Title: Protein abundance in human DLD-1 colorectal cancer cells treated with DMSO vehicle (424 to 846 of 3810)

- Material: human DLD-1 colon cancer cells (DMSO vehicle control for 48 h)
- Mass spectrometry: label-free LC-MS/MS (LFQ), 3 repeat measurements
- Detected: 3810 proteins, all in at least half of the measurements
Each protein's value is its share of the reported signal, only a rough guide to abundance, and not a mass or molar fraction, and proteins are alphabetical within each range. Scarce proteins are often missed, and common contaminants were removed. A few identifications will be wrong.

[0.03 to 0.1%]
symbol,description
AARS1,"Alanine--tRNA ligase, cytoplasmic"
ACAT1,"Acetyl-CoA acetyltransferase, mitochondrial"
ACTN1,Alpha-actinin-1
ACTR3,Actin-related protein 3
ALDH18A1,Delta-1-pyrroline-5-carboxylate synthase
ANP32B,Acidic leucine-rich nuclear phosphoprotein 32 family member B
ANXA6,Annexin A6
AP2B1,AP-2 complex subunit beta
APEX1,DNA repair nuclease/redox regulator APEX1
APRT,Adenine phosphoribosyltransferase
ARF4,ADP-ribosylation factor 4
ASS1,Argininosuccinate synthase
ATP2A2,Sarcoplasmic/endoplasmic reticulum calcium ATPase 2
BTF3,Transcription factor BTF3
BZW1,eIF5-mimic protein 2
CAD,Multifunctional protein CAD
CAPZA1,F-actin-capping protein subunit alpha-1
CAPZB,F-actin-capping protein subunit beta
CDC37,Hsp90 co-chaperone Cdc37
CHD4,Chromodomain-helicase-DNA-binding protein 4
CKAP4,Cytoskeleton-associated protein 4
CNDP2,Cytosolic non-specific dipeptidase
COMT,Catechol O-methyltransferase
COPA,Coatomer subunit alpha
CORO1C,Coronin-1C
CRYZ,Quinone oxidoreductase
CS,"Citrate synthase, mitochondrial"
CYCS,Cytochrome c
DBI,Acyl-CoA-binding protein
DDB1,DNA damage-binding protein 1
DDOST,Dolichyl-diphosphooligosaccharide--protein glycosyltransferase 48 kDa subunit
DDT/DDTL,D-dopachrome decarboxylase
DHX15,ATP-dependent RNA helicase DHX15
DNAJA2,DnaJ homolog subfamily A member 2
DUT,"Deoxyuridine 5'-triphosphate nucleotidohydrolase, mitochondrial"
EIF3F,Eukaryotic translation initiation factor 3 subunit F
EIF3I,Eukaryotic translation initiation factor 3 subunit I
EIF4B,Eukaryotic translation initiation factor 4B
EIF5,Eukaryotic translation initiation factor 5
EIF5B,Eukaryotic translation initiation factor 5B
EIF6,Eukaryotic translation initiation factor 6
ELOB,Elongin-B
EPB41L2,Band 4.1-like protein 2
FAT1,Protocadherin Fat 1
FSCN1,Fascin
FUS,RNA-binding protein FUS
GOT1,"Aspartate aminotransferase, cytoplasmic"
GSPT1,Eukaryotic peptide chain release factor GTP-binding subunit ERF3A
GSR,"Glutathione reductase, mitochondrial"
GSTO1,Glutathione S-transferase omega-1
H2AZ2/H2AZ1,Histone H2A.V
HADHA,"Trifunctional enzyme subunit alpha, mitochondrial"
HINT1,Adenosine 5'-monophosphoramidase HINT1
HNRNPH3,Heterogeneous nuclear ribonucleoprotein H3
HNRNPUL2,Heterogeneous nuclear ribonucleoprotein U-like protein 2
HSD17B10,3-hydroxyacyl-CoA dehydrogenase type-2
HSD17B4,Peroxisomal multifunctional enzyme type 2
JPT1,Jupiter microtubule associated homolog 1
KARS1,Lysine--tRNA ligase
KHDRBS1,"KH domain-containing, RNA-binding, signal transduction-associated protein 1"
KTN1,Kinectin
LRBA,Lipopolysaccharide-responsive and beige-like anchor protein
LRRC59,Leucine-rich repeat-containing protein 59
LUC7L2,Putative RNA-binding protein Luc7-like 2
MAPRE1,Microtubule-associated protein RP/EB family member 1
MARS1,"Methionine--tRNA ligase, cytoplasmic"
MAT2A,S-adenosylmethionine synthase isoform type-2
MCM5,DNA replication licensing factor MCM5
ME1,NADP-dependent malic enzyme
MYO6,Unconventional myosin-VI
MYOF,Myoferlin
NAMPT,Nicotinamide phosphoribosyltransferase
NOP56,Nucleolar protein 56
NOP58,Nucleolar protein 58
NQO1,NAD(P)H dehydrogenase [quinone] 1
NSFL1C,NSFL1 cofactor p47
OAT,"Ornithine aminotransferase, mitochondrial"
PPP1CA,Serine/threonine-protein phosphatase PP1-alpha catalytic subunit
PRDX3,"Thioredoxin-dependent peroxide reductase, mitochondrial"
PRMT1,Protein arginine N-methyltransferase 1
PSIP1,PC4 and SFRS1-interacting protein
PSMA2,Proteasome subunit alpha type-2
PSMB1,Proteasome subunit beta type-1
PSMC1,26S proteasome regulatory subunit 4
PSMD13,26S proteasome non-ATPase regulatory subunit 13
PSMD2,26S proteasome non-ATPase regulatory subunit 2
PSMD3,26S proteasome non-ATPase regulatory subunit 3
PSME2,Proteasome activator complex subunit 2
PUF60,Poly(U)-binding-splicing factor PUF60
RAB11B,Ras-related protein Rab-11B
RALY,RNA-binding protein Raly
RBBP7,Histone-binding protein RBBP7
RBM14,RNA-binding protein 14
RCC1,Regulator of chromosome condensation
RCC2,Protein RCC2
RHOA,Transforming protein RhoA
RPL38,Large ribosomal subunit protein eL38
RPN2,Dolichyl-diphosphooligosaccharide--protein glycosyltransferase subunit 2
RPS15,Small ribosomal subunit protein uS19
RPS24,Small ribosomal subunit protein eS24
RPS27,Small ribosomal subunit protein eS27
RPS28,Small ribosomal subunit protein eS28
RSL1D1,Ribosomal L1 domain-containing protein 1
RTRAF,"RNA transcription, translation and transport factor protein"
S100A11,Protein S100-A11
S100A6,Protein S100-A6
SAFB,Scaffold attachment factor B1
SBDS,Ribosome maturation protein SBDS
SEPTIN2,Septin-2
SERPINB1,Leukocyte elastase inhibitor
SF3A1,Splicing factor 3A subunit 1
SF3B2,Splicing factor 3B subunit 2
SF3B3,Splicing factor 3B subunit 3
SLC25A3,Solute carrier family 25 member 3
SNRNP70,U1 small nuclear ribonucleoprotein 70 kDa
SNRPD2,Small nuclear ribonucleoprotein Sm D2
SNRPN/SNRPB,Small nuclear ribonucleoprotein-associated protein N
SRRM2,Serine/arginine repetitive matrix protein 2
SRSF2,Serine/arginine-rich splicing factor 2
SRSF6,Serine/arginine-rich splicing factor 6
SUMO2/SUMO4,Small ubiquitin-related modifier 2
TAF15,TATA-binding protein-associated factor 2N
TFRC,Transferrin receptor protein 1
THRAP3,Thyroid hormone receptor-associated protein 3
TJP2,Tight junction protein 2
TNPO1,Transportin-1
TXNL1,Thioredoxin-like protein 1
UBE2N/UBE2NL,Ubiquitin-conjugating enzyme E2 N
UQCRC1,"Cytochrome b-c1 complex subunit 1, mitochondrial"
USP14,Ubiquitin carboxyl-terminal hydrolase 14
YWHAH,14-3-3 protein eta

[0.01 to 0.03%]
gene,name
ABCF1,ATP-binding cassette sub-family F member 1
ACAA1,"3-ketoacyl-CoA thiolase, peroxisomal"
ACAD9,"Complex I assembly factor ACAD9, mitochondrial"
ACADVL,"Very long-chain specific acyl-CoA dehydrogenase, mitochondrial"
ACAT2,"Acetyl-CoA acetyltransferase, cytosolic"
ACIN1,Apoptotic chromatin condensation inducer in the nucleus
ACO2,"Aconitate hydratase, mitochondrial"
ACP1,Low molecular weight phosphotyrosine protein phosphatase
ADAR,Double-stranded RNA-specific adenosine deaminase
AFDN,Afadin
AHSA1,Activator of 90 kDa heat shock protein ATPase homolog 1
AIFM1,"Apoptosis-inducing factor 1, mitochondrial"
AIMP1,Aminoacyl tRNA synthase complex-interacting multifunctional protein 1
ALDH1B1,"Aldehyde dehydrogenase X, mitochondrial"
ALDH2,"Aldehyde dehydrogenase, mitochondrial"
ALDH9A1,4-trimethylaminobutyraldehyde dehydrogenase
AP2A1,AP-2 complex subunit alpha-1
APEH,Acylamino-acid-releasing enzyme
API5,Apoptosis inhibitor 5
ARCN1,Coatomer subunit delta
ARPC1B,Actin-related protein 2/3 complex subunit 1B
ARPC2,Actin-related protein 2/3 complex subunit 2
ASNS,Asparagine synthetase [glutamine-hydrolyzing]
ATAD3A,ATPase family AAA domain-containing protein 3A
ATP5F1C,"ATP synthase F(1) complex subunit gamma, mitochondrial"
ATP5PD,"ATP synthase peripheral stalk subunit d, mitochondrial"
ATP5PO,"ATP synthase peripheral stalk subunit OSCP, mitochondrial"
ATP6V1A,V-type proton ATPase catalytic subunit A
ATXN2L,Ataxin-2-like protein
BAG2,BAG family molecular chaperone regulator 2
BCAP31,B-cell receptor-associated protein 31
BCLAF1,Bcl-2-associated transcription factor 1
BLVRB,Flavin reductase (NADPH)
BSG,Basigin
BUB3,Mitotic checkpoint protein BUB3
BZW2,eIF5-mimic protein 1
CAPNS1,Calpain small subunit 1
CAPZA2,F-actin-capping protein subunit alpha-2
CAST,Calpastatin
CAT,Catalase
CBX5,Chromobox protein homolog 5
CCAR2,Cell cycle and apoptosis regulator protein 2
CDC42,Cell division control protein 42 homolog
CDH1,Cadherin-1
CDV3,Protein CDV3 homolog
CHMP4B,Charged multivesicular body protein 4b
CHORDC1,Cysteine and histidine-rich domain-containing protein 1
CNN2,Calponin-2
CNN3,Calponin-3
COPB1,Coatomer subunit beta
COPB2,Coatomer subunit beta'
COPG1,Coatomer subunit gamma-1
CORO1A,Coronin-1A
CORO1B,Coronin-1B
COTL1,Coactosin-like protein
CPNE3,Copine-3
CSDE1,Cold shock domain-containing protein E1
CSNK2A1/CSNK2A3,Casein kinase II subunit alpha
CTPS1,CTP synthase 1
CYB5B,Cytochrome b5 type B
DCTN2,Dynactin subunit 2
DDAH1,"N(G),N(G)-dimethylarginine dimethylaminohydrolase 1"
DDX18,ATP-dependent RNA helicase DDX18
DDX42,ATP-dependent RNA helicase DDX42
DDX46,Probable ATP-dependent RNA helicase DDX46
DDX6,Probable ATP-dependent RNA helicase DDX6
DEK,Protein DEK
DIAPH1,Protein diaphanous homolog 1
DLD,"Dihydrolipoyl dehydrogenase, mitochondrial"
DLST,"Dihydrolipoyllysine-residue succinyltransferase component of 2-oxoglutarate dehydrogenase complex, mitochondrial"
DNAJA1,DnaJ homolog subfamily A member 1
DNAJB1,DnaJ homolog subfamily B member 1
DNAJB11,DnaJ homolog subfamily B member 11
DNAJC7,DnaJ homolog subfamily C member 7
DNMT1,DNA (cytosine-5)-methyltransferase 1
DPP3,Dipeptidyl peptidase 3
DSG2,Desmoglein-2
DTYMK,Thymidylate kinase
EEA1,Early endosome antigen 1
EFHD2,EF-hand domain-containing protein D2
EIF2A,Eukaryotic translation initiation factor 2A
EIF2AK2,"Interferon-induced, double-stranded RNA-activated protein kinase"
EIF3D,Eukaryotic translation initiation factor 3 subunit D
EIF3E,Eukaryotic translation initiation factor 3 subunit E
EIF3G,Eukaryotic translation initiation factor 3 subunit G
EIF3H,Eukaryotic translation initiation factor 3 subunit H
EIF3J,Eukaryotic translation initiation factor 3 subunit J
EIF3L,Eukaryotic translation initiation factor 3 subunit L
EIF3M,Eukaryotic translation initiation factor 3 subunit M
EIF4A2,Eukaryotic initiation factor 4A-II
EIF4G2,Eukaryotic translation initiation factor 4 gamma 2
ELAVL1,ELAV-like protein 1
ELOC,Elongin-C
ENO2,Gamma-enolase
EPHX1,Epoxide hydrolase 1
ERH,Enhancer of rudimentary homolog
ERO1A,ERO1-like protein alpha
ERP44,Endoplasmic reticulum resident protein 44
ESYT1,Extended synaptotagmin-1
ETFB,Electron transfer flavoprotein subunit beta
EWSR1,RNA-binding protein EWS
FARSA,Phenylalanine--tRNA ligase alpha subunit
FARSB,Phenylalanine--tRNA ligase beta subunit
FAU,Ubiquitin-like FUBI-ribosomal protein eS30 fusion protein
FDPS,Farnesyl pyrophosphate synthase
FEN1,Flap endonuclease 1
FKBP1A,Peptidyl-prolyl cis-trans isomerase FKBP1A
FKBP3,Peptidyl-prolyl cis-trans isomerase FKBP3
FUBP1,Far upstream element-binding protein 1
FXR1,RNA-binding protein FXR1
G3BP2,Ras GTPase-activating protein-binding protein 2
GDA,Guanine deaminase
GLA,Alpha-galactosidase A
GLOD4,Glyoxalase domain-containing protein 4
GLRX3,Glutaredoxin-3
GNB1,Guanine nucleotide-binding protein G(I)/G(S)/G(T) subunit beta-1
GRPEL1,"GrpE protein homolog 1, mitochondrial"
GSN,Gelsolin
GSS,Glutathione synthetase
HADH,"Hydroxyacyl-coenzyme A dehydrogenase, mitochondrial"
HEXB,Beta-hexosaminidase subunit beta
HMBS,Porphobilinogen deaminase
HMGA1,High mobility group protein HMG-I/HMG-Y
HMGCS1,"Hydroxymethylglutaryl-CoA synthase, cytoplasmic"
HMGN2/HMGN3,Non-histone chromosomal protein HMG-17
HNRNPUL1,Heterogeneous nuclear ribonucleoprotein U-like protein 1
HPRT1,Hypoxanthine-guanine phosphoribosyltransferase
HSP90AB4P,Putative heat shock protein HSP 90-beta 4
IDH2,"Isocitrate dehydrogenase [NADP], mitochondrial"
IGF2R,Cation-independent mannose-6-phosphate receptor
ITGB4,Integrin beta-4
JUP,Junction plakoglobin
LAP3,Cytosol aminopeptidase
LARP1,La-related protein 1
LIMA1,LIM domain and actin-binding protein 1
LONP1,"Lon protease homolog, mitochondrial"
LRRFIP1,Leucine-rich repeat flightless-interacting protein 1
LTA4H,Leukotriene A-4 hydrolase
LYAR,Cell growth-regulating nucleolar protein
MANF,Mesencephalic astrocyte-derived neurotrophic factor
MARCKS,Myristoylated alanine-rich C-kinase substrate
METAP1,Methionine aminopeptidase 1
MISP,Mitotic interactor and substrate of PLK1
MRPL13,Large ribosomal subunit protein uL13m
MRTO4,mRNA turnover protein 4 homolog
MT2A/MT1G/MT1M,Metallothionein-2
MTAP,S-methyl-5'-thioadenosine phosphorylase
MYBBP1A,Myb-binding protein 1A
MYO1B,Unconventional myosin-Ib
MYO1C,Unconventional myosin-Ic
NANS,N-acetylneuraminate-9-phosphate synthase
NAT10,RNA cytidine acetyltransferase
NDUFS1,"NADH-ubiquinone oxidoreductase 75 kDa subunit, mitochondrial"
NOP2,28S rRNA (cytosine(4447)-C(5))-methyltransferase
NPC2,NPC intracellular cholesterol transporter 2
NPEPPS,Puromycin-sensitive aminopeptidase
NSUN2,RNA cytosine C(5)-methyltransferase NSUN2
NUDT21,Cleavage and polyadenylation specificity factor subunit 5
NUDT5,ADP-sugar pyrophosphatase
NUTF2,Nuclear transport factor 2
PABPC4,Polyadenylate-binding protein 4
PAFAH1B1,Platelet-activating factor acetylhydrolase IB subunit beta
PAK2,Serine/threonine-protein kinase PAK 2
PAPSS2,Bifunctional 3'-phosphoadenosine 5'-phosphosulfate synthase 2
PCBD1,Pterin-4-alpha-carbinolamine dehydratase
PDAP1,28 kDa heat- and acid-stable phosphoprotein
PDCD11,Protein RRP5 homolog
PDCD5,Programmed cell death protein 5
PDLIM1,PDZ and LIM domain protein 1
PDLIM5,PDZ and LIM domain protein 5
PFKL,"ATP-dependent 6-phosphofructokinase, liver type"
PFKM,"ATP-dependent 6-phosphofructokinase, muscle type"
PFKP,"ATP-dependent 6-phosphofructokinase, platelet type"
PKP2,Plakophilin-2
PKP3,Plakophilin-3
PLIN3,Perilipin-3
PLS3,Plastin-3
PNN,Pinin
PNPT1,"Polyribonucleotide nucleotidyltransferase 1, mitochondrial"
PPA2,"Inorganic pyrophosphatase 2, mitochondrial"
PPID,Peptidyl-prolyl cis-trans isomerase D
PPL,Periplakin
PPP2CA,Serine/threonine-protein phosphatase 2A catalytic subunit alpha isoform
PPP2R2A,Serine/threonine-protein phosphatase 2A 55 kDa regulatory subunit B alpha isoform
PRDX4,Peroxiredoxin-4
PRPF19,Pre-mRNA-processing factor 19
PRPF40A,Pre-mRNA-processing factor 40 homolog A
PRPS2,Ribose-phosphate pyrophosphokinase 2
PSAP,Prosaposin
PSMA3,Proteasome subunit alpha type-3
PSMB3,Proteasome subunit beta type-3
PSMB4,Proteasome subunit beta type-4
PSMB5,Proteasome subunit beta type-5
PSMB6,Proteasome subunit beta type-6
PSMB7,Proteasome subunit beta type-7
PSMD12,26S proteasome non-ATPase regulatory subunit 12
PSMD14,26S proteasome non-ATPase regulatory subunit 14
PSMD4,26S proteasome non-ATPase regulatory subunit 4
PSMD5,26S proteasome non-ATPase regulatory subunit 5
PSMD6,26S proteasome non-ATPase regulatory subunit 6
PSMD7,26S proteasome non-ATPase regulatory subunit 7
PSME3,Proteasome activator complex subunit 3
PSPC1,Paraspeckle component 1
RAB14,Ras-related protein Rab-14
RAB7A,Ras-related protein Rab-7a
RANBP2,E3 SUMO-protein ligase RanBP2
RANGAP1,Ran GTPase-activating protein 1
RBM25,RNA-binding protein 25
RBM39,RNA-binding protein 39
RBM4,RNA-binding protein 4
RBM8A,RNA-binding protein 8A
RDX,Radixin
RNPEP,Aminopeptidase B
RPA1,Replication protein A 70 kDa DNA-binding subunit
RPL22L1,Ribosomal protein eL22-like
RPL29,Large ribosomal subunit protein eL29
RPL36AL,Ribosomal protein eL42-like
RPL37A,Large ribosomal subunit protein eL43
RPS29,Small ribosomal subunit protein uS14
RRM1,Ribonucleoside-diphosphate reductase large subunit
RTN4,Reticulon-4
S100A10,Protein S100-A10
S100A16,Protein S100-A16
SARNP,SAP domain-containing ribonucleoprotein
SARS1,"Serine--tRNA ligase, cytoplasmic"
SCP2,Sterol carrier protein 2
SDHA,"Succinate dehydrogenase [ubiquinone] flavoprotein subunit, mitochondrial"
SEPTIN11,Septin-11
SEPTIN7,Septin-7
SERPINH1,Serpin H1
SF1,Splicing factor 1
SH3BGRL3,SH3 domain-binding glutamic acid-rich-like protein 3
SHTN1,Shootin-1
SKP1,S-phase kinase-associated protein 1
SLC25A13,"Electrogenic aspartate/glutamate antiporter SLC25A13, mitochondrial"
SLC25A24,Mitochondrial adenyl nucleotide antiporter SLC25A24
SLC25A5,ADP/ATP translocase 2
SLC2A1,"Solute carrier family 2, facilitated glucose transporter member 1"
SLIRP,"SRA stem-loop-interacting RNA-binding protein, mitochondrial"
SMARCA5,SWI/SNF-related matrix-associated actin-dependent regulator of chromatin subfamily A member 5
SMC1A,Structural maintenance of chromosomes protein 1A
SMC2,Structural maintenance of chromosomes protein 2
SMC3,Structural maintenance of chromosomes protein 3
SMC4,Structural maintenance of chromosomes protein 4
SNRPA,U1 small nuclear ribonucleoprotein A
SNRPC,U1 small nuclear ribonucleoprotein C
SNRPD1,Small nuclear ribonucleoprotein Sm D1
SNRPG/SNRPGP15,Small nuclear ribonucleoprotein G
SNU13,NHP2-like protein 1
SON,Protein SON
SQSTM1,Sequestosome-1
SRM,Spermidine synthase
SRP9,Signal recognition particle 9 kDa protein
SRRT,Serrate RNA effector molecule homolog
SRSF3,Serine/arginine-rich splicing factor 3
SRSF9,Serine/arginine-rich splicing factor 9
SSBP1,"Single-stranded DNA-binding protein, mitochondrial"
STAT1,Signal transducer and activator of transcription 1-alpha/beta
STMN1,Stathmin
STOML2,"Stomatin-like protein 2, mitochondrial"
SUGT1,Protein SGT1 homolog
TARDBP,TAR DNA-binding protein 43
TBCB,Tubulin-folding cofactor B
TCOF1,Treacle protein
TES,Testin
TJP1,Tight junction protein 1
TMOD3,Tropomodulin-3
TOMM34,Mitochondrial import receptor subunit TOM34
TOP2A,DNA topoisomerase 2-alpha
TPD52,Tumor protein D52
TPD52L2,Tumor protein D54
TPP2,Tripeptidyl-peptidase 2
TRA2B,Transformer-2 protein homolog beta
TSN,Translin
TTLL12,Tubulin--tyrosine ligase-like protein 12
TXLNA,Alpha-taxilin
TXNDC17,Thioredoxin domain-containing protein 17
UBAP2L,Ubiquitin-associated protein 2-like
UBE2I,SUMO-conjugating enzyme UBC9
UBE2V1,Ubiquitin-conjugating enzyme E2 variant 1
UBQLN1,Ubiquilin-1
UBR4,E3 ubiquitin-protein ligase UBR4
UGGT1,UDP-glucose:glycoprotein glucosyltransferase 1
UPF1,Regulator of nonsense transcripts 1
USO1,General vesicular transport factor p115
USP5,Ubiquitin carboxyl-terminal hydrolase 5
VAPA,Vesicle-associated membrane protein-associated protein A
VPS35,Vacuolar protein sorting-associated protein 35
WARS1,"Tryptophan--tRNA ligase, cytoplasmic"
WDR12,Ribosome biogenesis protein WDR12
XRN2,5'-3' exoribonuclease 2
ZC3H15,Zinc finger CCCH domain-containing protein 15